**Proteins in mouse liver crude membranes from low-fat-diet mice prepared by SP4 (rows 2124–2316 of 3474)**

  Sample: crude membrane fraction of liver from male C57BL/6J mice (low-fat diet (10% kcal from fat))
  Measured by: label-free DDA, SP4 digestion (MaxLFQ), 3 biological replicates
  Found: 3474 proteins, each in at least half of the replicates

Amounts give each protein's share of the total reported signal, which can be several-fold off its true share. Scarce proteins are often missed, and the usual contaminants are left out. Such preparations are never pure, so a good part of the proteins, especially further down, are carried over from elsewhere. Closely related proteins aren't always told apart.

  Lamtor1 – Ragulator complex protein LAMTOR1 [Q9CQ22] [27 ppm]
  Snw1 – SNW domain-containing protein 1 [Q9CSN1] [27 ppm]
  Skic2 – Superkiller complex protein 2 [Q6NZR5] [27 ppm]
  Ldah – Lipid droplet-associated hydrolase [Q8BVA5] [27 ppm]
  Tpk1 – Thiamine pyrophosphokinase 1 [Q9R0M5] [27 ppm]
  Lgals8 – Galectin-8 [Q9JL15] [27 ppm]
  Rap2c – Ras-related protein Rap-2c [Q8BU31] [27 ppm]
  Dkc1 – H/ACA ribonucleoprotein complex subunit DKC1 [Q9ESX5] [27 ppm]
  Rhot2 – Mitochondrial Rho GTPase 2 [Q8JZN7] [27 ppm]
  Sel1l – Protein sel-1 homolog 1 [Q9Z2G6] [27 ppm]
  Ccdc51 – Mitochondrial potassium channel [Q3URS9] [27 ppm]
  Mrps6 – Small ribosomal subunit protein bS6m [P58064] [27 ppm]
  Bzw1 – eIF5-mimic protein 2 [Q9CQC6] [27 ppm]
  Igtp – Immunity-related GTPase family M protein 3 [Q9DCE9] [27 ppm]
  QNG1 – Queuosine 5'-phosphate N-glycosylase/hydrolase [G3X8U3] [27 ppm]
  Arl6ip5 – PRA1 family protein 3 [Q8R5J9] [27 ppm]
  Epb41l2 – Band 4.1-like protein 2 [O70318] [27 ppm]
  Cfi – Complement factor I [Q61129] [27 ppm]
  Mrps9 – Small ribosomal subunit protein uS9m [Q9D7N3] [27 ppm]
  Dek – Protein DEK [Q7TNV0] [27 ppm]
  Dcps – m7GpppX diphosphatase [Q9DAR7] [26 ppm]
  Dtx3l – E3 ubiquitin-protein ligase DTX3L [Q3UIR3] [26 ppm]
  Pex11g – Peroxisomal membrane protein 11C [Q6P6M5] [26 ppm]
  Ddx3y – ATP-dependent RNA helicase DDX3Y [Q62095] [26 ppm]
  Slc3a2 – Amino acid transporter heavy chain SLC3A2 [P10852] [26 ppm]
  Mrps2 – Small ribosomal subunit protein uS2m [Q924T2] [26 ppm]
  Nsf – Vesicle-fusing ATPase [P46460] [26 ppm]
  Acnat1 – Acyl-coenzyme A amino acid N-acyltransferase 1 [A2AKK5] [26 ppm]
  Atxn2 – Ataxin-2 [O70305] [26 ppm]
  Clec4f – C-type lectin domain family 4 member F [P70194] [26 ppm]
  Ambp – Protein AMBP [Q07456] [26 ppm]
  Hyal2 – Hyaluronidase-2 [O35632] [26 ppm]
  Mrpl18 – Large ribosomal subunit protein uL18m [Q9CQL5] [26 ppm]
  Plin5 – Perilipin-5 [Q8BVZ1] [26 ppm]
  Mtnd1 – NADH-ubiquinone oxidoreductase chain 1 [P03888] [26 ppm]
  Mug2 – Murinoglobulin-2 [P28666] [26 ppm]
  Brcc3 – Lys-63-specific deubiquitinase BRCC36 [P46737] [26 ppm]
  Tom1 – Target of Myb1 membrane trafficking protein [O88746] [26 ppm]
  Npc1 – NPC intracellular cholesterol transporter 1 [O35604] [26 ppm]
  Hnrnph1 – Heterogeneous nuclear ribonucleoprotein H [O35737] [26 ppm]
  Amfr – E3 ubiquitin-protein ligase AMFR [Q9R049] [26 ppm]
  Dpm1 – Dolichol-phosphate mannosyltransferase subunit 1 [O70152] [26 ppm]
  Plaa – Phospholipase A-2-activating protein [P27612] [26 ppm]
  Vps36 – Vacuolar protein-sorting-associated protein 36 [Q91XD6] [26 ppm]
  Vps4b – Vacuolar protein sorting-associated protein 4B [P46467] [26 ppm]
  Ufl1 – E3 UFM1-protein ligase 1 [Q8CCJ3] [26 ppm]
  Ei24 – Etoposide-induced protein 2.4 [Q61070] [26 ppm]
  Mrpl49 – Large ribosomal subunit protein mL49 [Q9CQ40] [26 ppm]
  Dcaf11 – DDB1- and CUL4-associated factor 11 [Q91VU6] [26 ppm]
  Higd2a – HIG1 domain family member 2A [Q9CQJ1] [26 ppm]
  Arl1 – ADP-ribosylation factor-like protein 1 [P61211] [26 ppm]
  Ap1g1 – AP-1 complex subunit gamma-1 [P22892] [26 ppm]
  Ergic3 – Endoplasmic reticulum-Golgi intermediate compartment protein 3 [Q9CQE7] [26 ppm]
  Pi4ka – Phosphatidylinositol 4-kinase alpha [E9Q3L2] [26 ppm]
  Nup155 – Nuclear pore complex protein Nup155 [Q99P88] [26 ppm, found in 2 of 3]
  Sec16a – Protein transport protein Sec16A [E9QAT4] [26 ppm]
  Septin10 – Septin-10 [Q8C650] [26 ppm]
  Serping1 – Plasma protease C1 inhibitor [P97290] [26 ppm]
  Flot1 – Flotillin-1 [O08917] [26 ppm]
  Rbks – Ribokinase [Q8R1Q9] [25 ppm]
  Trim28 – Transcription intermediary factor 1-beta [Q62318] [25 ppm]
  Mrpl58 – Large ribosomal subunit protein mL62 [Q8R035] [25 ppm]
  Pdk4 – [Pyruvate dehydrogenase (acetyl-transferring)] kinase isozyme 4, mitochondrial [O70571] [25 ppm]
  Abi1 – Abl interactor 1 [Q8CBW3] [25 ppm]
  Plxnb2 – Plexin-B2 [B2RXS4] [25 ppm]
  Parva – Alpha-parvin [Q9EPC1] [25 ppm]
  Chd4 – Chromodomain-helicase-DNA-binding protein 4 [Q6PDQ2] [25 ppm]
  Numb – Protein numb homolog [Q9QZS3] [25 ppm]
  Mrpl37 – Large ribosomal subunit protein mL37 [Q921S7] [25 ppm]
  Coa7 – Cytochrome c oxidase assembly factor 7 [Q921H9] [25 ppm]
  Nmi – N-myc-interactor [O35309] [25 ppm]
  Cav1 – Caveolin-1 [P49817] [25 ppm]
  Cdk5rap3 – CDK5 regulatory subunit-associated protein 3 [Q99LM2] [25 ppm]
  Mrpl38 – Large ribosomal subunit protein mL38 [Q8K2M0] [25 ppm]
  Selenoi – Ethanolaminephosphotransferase 1 [Q80TA1] [25 ppm]
  Azgp1 – Zinc-alpha-2-glycoprotein [Q64726] [25 ppm]
  Cyp17a1 – Steroid 17-alpha-hydroxylase/17,20 lyase [P27786] [25 ppm]
  Pabpn1 – Polyadenylate-binding protein 2 [Q8CCS6] [25 ppm]
  Arhgef12 – Rho guanine nucleotide exchange factor 12 [Q8R4H2] [25 ppm]
  Anxa1 – Annexin A1 [P10107] [25 ppm]
  Bche – Cholinesterase [Q03311] [25 ppm]
  Cryl1 – Lambda-crystallin homolog [Q99KP3] [25 ppm]
  Dhrs11 – Dehydrogenase/reductase SDR family member 11 [Q3U0B3] [25 ppm]
  Mrpl53 – Large ribosomal subunit protein mL53 [Q9D1H8] [25 ppm]
  Clptm1 – Putative lipid scramblase CLPTM1 [Q8VBZ3] [25 ppm]
  Nherf2 – Na(+)/H(+) exchange regulatory cofactor NHE-RF2 [Q9JHL1] [25 ppm]
  Serpinh1 – Serpin H1 [P19324] [25 ppm]
  Kif5b – Kinesin-1 heavy chain [Q61768] [25 ppm]
  Aspscr1 – Tether containing UBX domain for GLUT4 [Q8VBT9] [25 ppm]
  Ccdc25 – Coiled-coil domain-containing protein 25 [Q78PG9] [25 ppm]
  Plxnb1 – Plexin-B1 [Q8CJH3] [25 ppm]
  Tysnd1 – Peroxisomal leader peptide-processing protease [Q9DBA6] [25 ppm]
  Cpped1 – Serine/threonine-protein phosphatase CPPED1 [Q8BFS6] [25 ppm]
  Capns1 – Calpain small subunit 1 [O88456] [25 ppm]
  Impdh2 – Inosine-5'-monophosphate dehydrogenase 2 [P24547] [24 ppm]
  Them4 – Acyl-coenzyme A thioesterase THEM4 [Q3UUI3] [24 ppm]
  Bnip1 – Vesicle transport protein SEC20 [Q6QD59] [24 ppm]
  Coq5 – 2-methoxy-6-polyprenyl-1,4-benzoquinol methylase, mitochondrial [Q9CXI0] [24 ppm]
  Gcn1 – Stalled ribosome sensor GCN1 [E9PVA8] [24 ppm]
  Parp9 – Protein mono-ADP-ribosyltransferase PARP9 [Q8CAS9] [24 ppm]
  Ythdf3 – YTH domain-containing family protein 3 [Q8BYK6] [24 ppm]
  Vamp3 – Vesicle-associated membrane protein 3 [P63024] [24 ppm]
  Tnpo1 – Transportin-1 [Q8BFY9] [24 ppm]
  Mtfp1 – Mitochondrial fission process protein 1 [Q9CRB8] [24 ppm]
  Hgsnat – Heparan-alpha-glucosaminide N-acetyltransferase [Q3UDW8] [24 ppm]
  Birc6 – Dual E2 ubiquitin-conjugating enzyme/E3 ubiquitin-protein ligase BIRC6 [O88738] [24 ppm]
  Oxsr1 – Serine/threonine-protein kinase OSR1 [Q6P9R2] [24 ppm]
  Gmpr2 – GMP reductase 2 [Q99L27] [24 ppm]
  Ppp5c – Serine/threonine-protein phosphatase 5 [Q60676] [24 ppm]
  Fam234a – Protein FAM234A [Q8C0Z1] [24 ppm]
  Copg2 – Coatomer subunit gamma-2 [Q9QXK3] [24 ppm]
  Nudt21 – Cleavage and polyadenylation specificity factor subunit 5 [Q9CQF3] [24 ppm]
  Aldh1l2 – Mitochondrial 10-formyltetrahydrofolate dehydrogenase [Q8K009] [24 ppm]
  Lamtor5 – Ragulator complex protein LAMTOR5 [Q9D1L9] [24 ppm]
  Tacc2 – Transforming acidic coiled-coil-containing protein 2 [Q9JJG0] [24 ppm]
  Mgat2 – Alpha-1,6-mannosyl-glycoprotein 2-beta-N-acetylglucosaminyltransferase [Q921V5] [24 ppm]
  Mrpl10 – Large ribosomal subunit protein uL10m [Q3TBW2] [24 ppm]
  Chchd4 – Mitochondrial intermembrane space import and assembly protein 40 [Q8VEA4] [24 ppm]
  Nploc4 – Nuclear protein localization protein 4 homolog [P60670] [24 ppm]
  Dhcr24 – Delta(24)-sterol reductase [Q8VCH6] [24 ppm]
  Ddrgk1 – DDRGK domain-containing protein 1 [Q80WW9] [24 ppm]
  Hexb – Beta-hexosaminidase subunit beta [P20060] [24 ppm]
  Actbl2 – Beta-actin-like protein 2 [Q8BFZ3] [24 ppm]
  Rab21 – Ras-related protein Rab-21 [P35282] [24 ppm]
  Ilf2 – Interleukin enhancer-binding factor 2 [Q9CXY6] [24 ppm]
  Mrpl47 – Large ribosomal subunit protein uL29m [Q8K2Y7] [24 ppm]
  Osbp – Oxysterol-binding protein 1 [Q3B7Z2] [24 ppm]
  Iba57 – Iron-sulfur cluster assembly factor IBA57, mitochondrial [Q8CAK1] [24 ppm]
  Creld1 – Protein disulfide isomerase Creld1 [Q91XD7] [24 ppm]
  Cyfip1 – Cytoplasmic FMR1-interacting protein 1 [Q7TMB8] [23 ppm]
  Nutf2 – Nuclear transport factor 2 [P61971] [23 ppm]
  Sub1 – Activated RNA polymerase II transcriptional coactivator p15 [P11031] [23 ppm]
  St3gal5 – Lactosylceramide alpha-2,3-sialyltransferase [O88829] [23 ppm]
  Mrps10 – Small ribosomal subunit protein uS10m [Q80ZK0] [23 ppm]
  Plbd1 – Phospholipase B-like 1 [Q8VCI0] [23 ppm]
  Tmem43 – Transmembrane protein 43 [Q9DBS1] [23 ppm]
  Mme – Neprilysin [Q61391] [23 ppm]
  Tns1 – Tensin-1 [E9Q0S6] [23 ppm]
  Bst2 – Bone marrow stromal antigen 2 [Q8R2Q8] [23 ppm]
  Sqstm1 – Sequestosome-1 [Q64337] [23 ppm]
  Ghitm – Growth hormone-inducible transmembrane protein [Q91VC9] [23 ppm]
  Mov10 – Putative helicase MOV-10 [P23249] [23 ppm]
  Mrps17 – Small ribosomal subunit protein uS17m [Q9CQE3] [23 ppm]
  Lgals3 – Galectin-3 [P16110] [23 ppm]
  Magoh – Protein mago nashi homolog [P61327] [23 ppm]
  Myef2 – Myelin expression factor 2 [Q8C854] [23 ppm]
  Mapre1 – Microtubule-associated protein RP/EB family member 1 [Q61166] [23 ppm]
  Nedd4 – E3 ubiquitin-protein ligase NEDD4 [P46935] [23 ppm]
  Lamtor3 – Ragulator complex protein LAMTOR3 [O88653] [23 ppm]
  Atp6v1c1 – V-type proton ATPase subunit C 1 [Q9Z1G3] [23 ppm]
  Fam3c – Protein FAM3C [Q91VU0] [23 ppm]
  Ermp1 – Endoplasmic reticulum metallopeptidase 1 [Q3UVK0] [23 ppm]
  Psmf1 – Proteasome inhibitor PI31 subunit [Q8BHL8] [23 ppm]
  Arsb – Arylsulfatase B [P50429] [23 ppm]
  Nf2 – Merlin [P46662] [23 ppm]
  Mrpl17 – Large ribosomal subunit protein bL17m [Q9D8P4] [23 ppm]
  Nfia – Nuclear factor 1 A-type [Q02780] [23 ppm]
  Coro1a – Coronin-1A [O89053] [23 ppm]
  Myh14 – Myosin-14 [Q6URW6] [23 ppm]
  Nans – N-acetylneuraminate-9-phosphate synthase [Q99J77] [23 ppm]
  Mrpl55 – Large ribosomal subunit protein mL55 [Q9CZ83] [23 ppm]
  Ap1m1 – AP-1 complex subunit mu-1 [P35585] [23 ppm]
  Eps8l2 – Epidermal growth factor receptor kinase substrate 8-like protein 2 [Q99K30] [23 ppm]
  Cutc – Copper homeostasis protein cutC homolog [Q9D8X1] [23 ppm]
  Dhx15 – ATP-dependent RNA helicase DHX15 [O35286] [22 ppm]
  Romo1 – Reactive oxygen species modulator 1 [P60603] [22 ppm]
  Gpx3 – Glutathione peroxidase 3 [P46412] [22 ppm]
  Cdk5 – Cyclin-dependent kinase 5 [P49615] [22 ppm]
  Sugt1 – Protein SGT1 homolog [Q9CX34] [22 ppm]
  Zbtb20 – Zinc finger and BTB domain-containing protein 20 [Q8K0L9] [22 ppm]
  C8g – Complement component C8 gamma chain [Q8VCG4] [22 ppm]
  Psmg1 – Proteasome assembly chaperone 1 [Q9JK23] [22 ppm]
  Tspo – Translocator protein [P50637] [22 ppm]
  Gtf2b – Transcription initiation factor IIB [P62915] [22 ppm]
  Mrpl19 – Large ribosomal subunit protein bL19m [Q9D338] [22 ppm]
  Gpld1 – Phosphatidylinositol-glycan-specific phospholipase D [O70362] [22 ppm]
  Clint1 – Clathrin interactor 1 [Q99KN9] [22 ppm]
  Dhrs7b – Dehydrogenase/reductase SDR family member 7B [Q99J47] [22 ppm]
  Hspb8 – Heat shock protein beta-8 [Q9JK92] [22 ppm]
  Rheb – GTP-binding protein Rheb [Q921J2] [22 ppm]
  Emc10 – ER membrane protein complex subunit 10 [Q3TAS6] [22 ppm]
  Slc27a4 – Long-chain fatty acid transport protein 4 [Q91VE0] [22 ppm]
  Aurkaip1 – Small ribosomal subunit protein mS38 [Q9DCJ7] [22 ppm]
  Mcu – Calcium uniporter protein, mitochondrial [Q3UMR5] [22 ppm]
  Hmbs – Porphobilinogen deaminase [P22907] [22 ppm]
  C5 – Complement C5 [P06684] [22 ppm]
  Mtfr1l – Mitochondrial fission regulator 1-like [Q9CWE0] [22 ppm]
  Ggact – Gamma-glutamylaminecyclotransferase [Q923B0] [22 ppm]
  Dhrs3 – Short-chain dehydrogenase/reductase 3 [O88876] [22 ppm]
  Abcb6 – ATP-binding cassette sub-family B member 6 [Q9DC29] [21 ppm]
  Atp6v1g1 – V-type proton ATPase subunit G 1 [Q9CR51] [21 ppm]
  Mrps18b – Small ribosomal subunit protein mS40 [Q99N84] [21 ppm]
  Mpp1 – 55 kDa erythrocyte membrane protein [P70290] [21 ppm]